== Neurospora crassa trx (Thioredoxin) ==

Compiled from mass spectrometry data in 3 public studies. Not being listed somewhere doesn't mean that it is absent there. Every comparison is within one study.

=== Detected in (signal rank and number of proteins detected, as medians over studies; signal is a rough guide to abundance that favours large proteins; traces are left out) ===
  cultured cells: #1500 of 3200 (2 studies, 1400 to 1500)
  mycelium: #2300 of 3600 (1 study)
  conidia: #2500 of 3600 (1 study)